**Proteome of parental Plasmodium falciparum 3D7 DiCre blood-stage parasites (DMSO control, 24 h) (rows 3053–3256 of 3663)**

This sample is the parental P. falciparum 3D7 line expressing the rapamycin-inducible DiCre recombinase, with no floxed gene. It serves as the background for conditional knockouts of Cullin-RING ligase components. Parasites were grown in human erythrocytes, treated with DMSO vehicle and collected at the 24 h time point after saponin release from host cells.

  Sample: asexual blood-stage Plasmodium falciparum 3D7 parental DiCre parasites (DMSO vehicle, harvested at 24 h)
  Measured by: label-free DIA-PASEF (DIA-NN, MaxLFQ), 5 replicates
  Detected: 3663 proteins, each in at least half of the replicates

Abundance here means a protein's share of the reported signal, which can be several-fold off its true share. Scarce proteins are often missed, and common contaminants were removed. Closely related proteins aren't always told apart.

| gene name | name | share (ppm) | detected in |
| --- | --- | --- | --- |
| PF3D7_0710000 | Uncharacterized protein | 13 | 5/5 |
| PF3D7_1441700 | Mitochondrial inner membrane protease ATP23, putative | 12 | 5/5 |
| PF3D7_1416300 | N-acyl-phosphatidylethanolamine-hydrolyzing phospholipase D, putative | 12 | 5/5 |
| PF3D7_0806900 | Uncharacterized protein | 12 | 5/5 |
| PF3D7_1009500 | Metalloprotease, putative | 12 | 5/5 |
| PF3D7_0516300 | tRNA pseudouridine synthase, putative | 12 | 5/5 |
| PF3D7_1231900 | WD repeat-containing protein, putative | 12 | 5/5 |
| PF3D7_1348900 | Uncharacterized protein | 12 | 5/5 |
| PF3D7_1016800 | Plasmodium RESA N-terminal domain-containing protein | 12 | 5/5 |
| PF3D7_1123600 | RAP protein, putative | 12 | 5/5 |
| PF3D7_1226000 | Uncharacterized protein | 12 | 5/5 |
| PF3D7_1305500 | Mitogen-activated protein kinase phosphatase 1, putative | 12 | 5/5 |
| PF3D7_0308300 | Uncharacterized protein | 12 | 5/5 |
| PF3D7_1318600 | Thioredoxin domain-containing protein | 12 | 4/5 |
| PF3D7_0925300 | Proline--tRNA ligase, putative | 12 | 5/5 |
| PF3D7_0105500 | Uncharacterized protein | 12 | 5/5 |
| PF3D7_1035100 | Merozoite surface protein 6 | 12 | 4/5 |
| PF3D7_1229000 | Uncharacterized protein | 12 | 5/5 |
| PF3D7_0514300 | aspartate--tRNA ligase | 12 | 5/5 |
| PF3D7_0518600 | WD repeat-containing protein 26, putative | 12 | 5/5 |
| PF3D7_1117800 | DNA mismatch repair protein MLH | 12 | 5/5 |
| PF3D7_0810400 | Aquaporin, putative | 12 | 5/5 |
| PF3D7_1146200 | Uncharacterized protein | 12 | 5/5 |
| PF3D7_1359100 | riboflavin kinase | 12 | 5/5 |
| PF3D7_0826900 | Uncharacterized protein | 12 | 5/5 |
| PF3D7_1445300 | Small ribosomal subunit protein mS29 | 12 | 5/5 |
| PF3D7_1325600 | Mitochondrial fission 1 protein | 12 | 4/5 |
| PF3D7_1326600 | Uncharacterized protein | 12 | 5/5 |
| PF3D7_1411600 | GTP-binding protein Obg1 | 12 | 5/5 |
| PF3D7_0806700 | Uncharacterized protein | 12 | 5/5 |
| PF3D7_1322300 | BRCT domain-containing protein | 12 | 5/5 |
| PMX | Plasmepsin X | 12 | 5/5 |
| PF3D7_0305100 | Uncharacterized protein | 12 | 5/5 |
| PF3D7_1359700 | Uncharacterized protein | 12 | 5/5 |
| PF3D7_0802900 | Uncharacterized protein | 12 | 5/5 |
| PF3D7_1369200 | Development protein | 12 | 5/5 |
| PF3D7_1325500 | Uncharacterized protein | 12 | 5/5 |
| PF3D7_1440800 | Major facilitator superfamily domain-containing protein, putative | 12 | 5/5 |
| PF3D7_1208400 | Amino acid transporter, putative | 12 | 5/5 |
| PF3D7_0314600 | CBF1-interacting co-repressor CIR N-terminal domain-containing protein | 12 | 5/5 |
| PF3D7_1008500 | Protein GPR89, putative | 12 | 5/5 |
| PF3D7_0408400 | Uncharacterized protein | 12 | 5/5 |
| PF3D7_1203300 | TBCC domain-containing protein, putative | 12 | 5/5 |
| PF3D7_1345300 | Uncharacterized protein | 12 | 5/5 |
| PF3D7_0208700.1 | RNA polymerase Rpb7-like N-terminal domain-containing protein | 12 | 5/5 |
| PF14_0045 | Uncharacterized protein PF3D7_1404800 | 12 | 5/5 |
| PF3D7_1214200 | Histone-lysine N-methyltransferase, putative | 12 | 5/5 |
| PF3D7_0615900 | Protein phosphatase, putative | 12 | 5/5 |
| PF3D7_0608200 | Uncharacterized protein | 12 | 5/5 |
| PF3D7_0831500 | Plasmodium RESA N-terminal domain-containing protein | 12 | 5/5 |
| PF3D7_1441500 | Uncharacterized protein | 12 | 5/5 |
| PF3D7_0208400 | Phosphatase | 12 | 5/5 |
| PF3D7_0531200 | Ribosomal protein S16, mitochondrial, putative | 12 | 5/5 |
| PF3D7_0935500 | Plasmodium RESA N-terminal domain-containing protein | 12 | 5/5 |
| PF3D7_1136000 | Uncharacterized protein | 12 | 5/5 |
| PF3D7_0711200 | Uncharacterized protein | 12 | 5/5 |
| PF3D7_0313700.1 | Fusion protein | 12 | 5/5 |
| PF3D7_1223900 | Large ribosomal subunit protein uL24c | 12 | 4/5 |
| PF3D7_0805000 | Alpha/beta hydrolase, putative | 12 | 5/5 |
| PF3D7_0502700 | Uncharacterized protein | 12 | 4/5 |
| PF3D7_1436100 | Potassium channel domain-containing protein | 11 | 5/5 |
| PF3D7_0719500 | LEM3/CDC50 family protein, putative | 11 | 5/5 |
| PF3D7_0914800 | GINS complex subunit Psf3, putative | 11 | 5/5 |
| PF3D7_0407500 | Mitochondrial carrier protein, putative | 11 | 5/5 |
| PF3D7_1343100 | Uncharacterized protein | 11 | 5/5 |
| PF3D7_1347300 | Uncharacterized protein | 11 | 3/5 |
| PF3D7_1216000 | Serine--tRNA ligase, cytoplasmic | 11 | 5/5 |
| PF3D7_0922900 | 3-oxoacyl-[acyl-carrier-protein] reductase | 11 | 5/5 |
| PF3D7_1022200 | Uncharacterized protein | 11 | 5/5 |
| PF3D7_1348200 | Pre-mRNA-splicing factor SLU7 | 11 | 5/5 |
| PF3D7_1016600 | Plasmodium RESA N-terminal domain-containing protein | 11 | 5/5 |
| PF3D7_0728100 | Anaphase-promoting complex subunit 1, putative | 11 | 5/5 |
| PF3D7_1448100 | Uncharacterized protein | 11 | 5/5 |
| PF3D7_1114900 | Uncharacterized protein | 11 | 5/5 |
| PF3D7_0916900 | Zinc finger protein, putative | 11 | 5/5 |
| PF3D7_1122000 | Uncharacterized protein | 11 | 5/5 |
| PF3D7_1251100 | Uncharacterized protein | 11 | 4/5 |
| PF3D7_0532500 | Fam-b protein | 11 | 5/5 |
| PF3D7_1032600 | DUF155 domain-containing protein | 11 | 5/5 |
| PF3D7_1250900 | Uncharacterized protein | 11 | 5/5 |
| PF3D7_1242500 | Uncharacterized protein | 11 | 3/5 |
| PF3D7_0727300 | DNA (Cytosine-5)-methyltransferase | 11 | 5/5 |
| PF3D7_1339600 | Uncharacterized protein | 11 | 4/5 |
| PF3D7_1312200 | Uncharacterized protein | 11 | 4/5 |
| PF3D7_1106500 | Uncharacterized protein | 11 | 5/5 |
| PF3D7_1343800 | Chloroquine resistance marker protein | 11 | 5/5 |
| PF3D7_0500900 | non-specific serine/threonine protein kinase | 11 | 5/5 |
| PF3D7_1224600 | Holocytochrome c-type synthase | 11 | 4/5 |
| PF3D7_0607900 | Uncharacterized protein | 11 | 5/5 |
| PF3D7_1350700 | N6-adenine-specific methylase, putative | 11 | 5/5 |
| PF3D7_0807100 | DNA helicase PSH3 | 11 | 5/5 |
| PF3D7_0106500 | Uncharacterized protein | 11 | 5/5 |
| PF3D7_1441600 | Maspardin | 11 | 5/5 |
| PF3D7_0422200 | Erythrocyte membrane-associated antigen | 11 | 5/5 |
| NifU | NifU-like scaffold protein | 11 | 5/5 |
| PF3D7_1371500 | Uncharacterized protein | 11 | 5/5 |
| PF3D7_1421600 | Uncharacterized protein | 11 | 5/5 |
| PPR1 | Pentatricopeptide repeat-containing protein 1, apicoplast | 11 | 5/5 |
| PF3D7_1334000 | RING zinc finger protein, putative | 11 | 5/5 |
| PF3D7_0626300 | Nodulation protein E | 11 | 5/5 |
| PF3D7_0219100 | Saccharopine dehydrogenase, putative | 11 | 5/5 |
| PF3D7_1117900 | Uncharacterized protein | 11 | 5/5 |
| IscA2 | Iron-sulfur assembly protein IscA2 | 11 | 4/5 |
| PF3D7_0928300 | Uncharacterized protein | 11 | 5/5 |
| PF3D7_0934200 | Uncharacterized protein | 11 | 5/5 |
| PF3D7_0717200 | Uncharacterized protein | 11 | 5/5 |
| PF3D7_1417100 | HRDC domain-containing protein | 11 | 4/5 |
| PF07_0021 | Uncharacterized protein PF07_0021 | 11 | 4/5 |
| PF3D7_1129700 | Uncharacterized protein | 11 | 4/5 |
| PF3D7_0213300 | Uncharacterized protein | 11 | 5/5 |
| PF3D7_0717000 | Uncharacterized protein | 11 | 5/5 |
| PF3D7_1432600 | Rad4 beta-hairpin domain-containing protein | 11 | 5/5 |
| PF3D7_1147600 | Uncharacterized protein | 11 | 5/5 |
| PF3D7_1233800 | Uncharacterized protein | 11 | 4/5 |
| PF3D7_0917800 | Uncharacterized protein | 11 | 5/5 |
| PF3D7_0528400 | Palmitoyltransferase | 11 | 5/5 |
| PF3D7_1224700 | Uncharacterized protein | 11 | 5/5 |
| PF3D7_1004700 | Uncharacterized protein | 11 | 5/5 |
| PF3D7_0732900 | Rifin | 11 | 5/5 |
| PF3D7_1442700 | Uncharacterized protein | 11 | 5/5 |
| PF3D7_1001300 | Plasmodium RESA N-terminal domain-containing protein | 11 | 4/5 |
| PF3D7_1031100 | Uncharacterized protein | 11 | 4/5 |
| VPS60 | Putative vacuolar protein sorting-associated protein 60 | 10 | 5/5 |
| PF3D7_0104600 | RAP domain-containing protein | 10 | 5/5 |
| PF3D7_0809400 | Uncharacterized protein | 10 | 5/5 |
| PF3D7_0508200 | Longevity-assurance (LAG1) protein, putative | 10 | 5/5 |
| PF3D7_1003700 | Exonuclease 1 | 10 | 5/5 |
| PF3D7_0203200 | Uncharacterized protein | 10 | 5/5 |
| PF3D7_1422600 | Uncharacterized protein | 10 | 4/5 |
| PF3D7_0206000 | DNA repair protein RAD2, putative | 10 | 5/5 |
| PF3D7_0809600 | separase | 10 | 5/5 |
| PF3D7_1448700 | HSP20-like chaperone, putative | 10 | 5/5 |
| PF3D7_1309600 | rRNA methyltransferase 2, mitochondrial | 10 | 5/5 |
| PF3D7_1439500 | Oocyst rupture protein 2, putative | 10 | 5/5 |
| PF3D7_1431000 | Mitochondrial ribosomal protein L17-2, putative | 10 | 4/5 |
| PF3D7_1357200 | glutamate--tRNA ligase | 10 | 5/5 |
| PF3D7_0403900 | SET domain protein, putative | 10 | 5/5 |
| PF3D7_1114400 | RAP protein, putative | 10 | 4/5 |
| PF3D7_1218000 | Thrombospondin-related apical membrane protein | 10 | 4/5 |
| PF3D7_0609900 | Tetratricopeptide repeat protein | 10 | 5/5 |
| PF3D7_1312400 | Translation initiation factor IF-2, putative | 10 | 5/5 |
| PF3D7_0526300 | WD repeat-containing protein 55, putative | 10 | 5/5 |
| PF3D7_1134600 | Zinc finger protein, putative | 10 | 5/5 |
| PF3D7_0109850 | dolichol kinase | 10 | 5/5 |
| PF3D7_0107900 | S1 motif domain-containing protein | 10 | 5/5 |
| PF3D7_1203600 | Holocytochrome c-type synthase | 10 | 4/5 |
| PF3D7_0516600 | Translation initiation factor IF-2, chloroplastic | 10 | 5/5 |
| PF3D7_1125800 | Kelch domain-containing protein, putative | 10 | 5/5 |
| PF3D7_0825200 | Translation initiation factor IF-3 | 10 | 5/5 |
| PF3D7_1460200 | Uncharacterized protein | 10 | 4/5 |
| PF3D7_1345500 | Ubiquitin-conjugating enzyme E2 | 10 | 4/5 |
| PF3D7_1117400 | Uncharacterized protein | 10 | 5/5 |
| PF3D7_0531300 | Uncharacterized protein | 9.9 | 5/5 |
| PF3D7_1453400 | Gamma-tubulin complex component, putative | 9.9 | 5/5 |
| PF3D7_0822000 | Large ribosomal subunit protein uL4m | 9.9 | 5/5 |
| PF3D7_0930100 | Heptatricopeptide repeat-containing protein, putative | 9.9 | 5/5 |
| PF3D7_0523700 | RAP domain-containing protein | 9.9 | 5/5 |
| PF3D7_0619600 | Uncharacterized protein | 9.9 | 5/5 |
| PF3D7_0414700 | GTP-binding protein, putative | 9.8 | 5/5 |
| PF3D7_1147500 | Protein farnesyltransferase subunit beta | 9.7 | 5/5 |
| PF3D7_1343600 | UDP-N-acetylglucosamine diphosphorylase | 9.7 | 5/5 |
| PF3D7_0509500 | ERCC4 domain-containing protein, putative | 9.7 | 4/5 |
| PF3D7_1214700 | ABM domain-containing protein | 9.7 | 4/5 |
| PF3D7_1254700 | Rifin | 9.7 | 4/5 |
| PF3D7_0303800 | RBR-type E3 ubiquitin transferase | 9.7 | 5/5 |
| SufE | Cysteine desulfuration protein SufE | 9.7 | 5/5 |
| PF3D7_1003400 | Uncharacterized protein | 9.7 | 4/5 |
| FNR | Ferredoxin--NADP reductase, apicoplast | 9.7 | 5/5 |
| PF3D7_0515100 | Rhomboid protease ROM9 | 9.7 | 5/5 |
| PF3D7_0929100 | Uncharacterized protein | 9.7 | 5/5 |
| PF3D7_1018900 | Uncharacterized protein | 9.7 | 5/5 |
| PF3D7_1221300 | Uncharacterized protein | 9.6 | 4/5 |
| PF3D7_1303600 | Uncharacterized protein | 9.6 | 5/5 |
| PF3D7_0927000 | HSP90 co-chaperone p23 | 9.6 | 5/5 |
| PF3D7_1227500 | Protein SOC2, putative | 9.6 | 5/5 |
| PF3D7_0409000 | Uncharacterized protein | 9.6 | 5/5 |
| PF3D7_0112900 | Uncharacterized protein | 9.5 | 5/5 |
| PF3D7_1204200 | Uncharacterized protein | 9.5 | 5/5 |
| IscA1 | Iron-sulfur assembly protein IscA1 | 9.5 | 5/5 |
| PF3D7_1121500 | Uncharacterized protein | 9.5 | 4/5 |
| PF3D7_0811100 | Mitochondrial carrier protein, putative | 9.5 | 5/5 |
| PF3D7_1324600 | Uncharacterized protein | 9.5 | 4/5 |
| PF3D7_0714600 | Uncharacterized protein | 9.5 | 5/5 |
| PF3D7_1002600 | Uncharacterized protein | 9.5 | 5/5 |
| PF3D7_1328200 | Uncharacterized protein | 9.5 | 5/5 |
| PF3D7_0512500 | Uncharacterized protein | 9.4 | 5/5 |
| PF3D7_0933900 | Pre-mRNA polyadenylation factor Fip1 domain-containing protein | 9.4 | 5/5 |
| PF3D7_0815100 | Heptatricopeptide repeat and RAP domain-containing protein, putative | 9.4 | 5/5 |
| PF3D7_1207500 | RNA-binding protein, putative | 9.4 | 3/5 |
| PF3D7_1315200 | Heptatricopeptide repeat-containing protein, putative | 9.4 | 5/5 |
| PF3D7_0530300 | Uncharacterized protein | 9.3 | 5/5 |
| PF3D7_1113000 | Uncharacterized protein | 9.3 | 5/5 |
| PF3D7_1467400 | 50S ribosomal protein L22, apicoplast, putative | 9.3 | 3/5 |
| PF3D7_0704700 | Phosphopantetheine adenylyltransferase, putative | 9.3 | 5/5 |
| PF3D7_1470000 | Ubiquitin-like protein ATG12 | 9.2 | 4/5 |
| PF3D7_1305200 | AP2 domain transcription factor, putative | 9.2 | 5/5 |
| PF3D7_0213400 | mitogen-activated protein kinase kinase | 9.2 | 5/5 |
| PF3D7_0522100 | Uncharacterized protein | 9.2 | 5/5 |
| PF3D7_1455100 | protein-tyrosine-phosphatase | 9.2 | 5/5 |
| PF3D7_1363700 | indole-3-glycerol-phosphate synthase | 9.2 | 5/5 |
| RH5 | Reticulocyte-binding protein homolog 5 | 9.1 | 5/5 |
| PF3D7_1031700 | Protein phosphatase inhibitor 3 | 9.1 | 5/5 |
| PPR2 | Pentatricopeptide repeat-containing protein 2 | 9.1 | 5/5 |
| PF3D7_0805900 | Protein FRA10AC1 | 9.1 | 5/5 |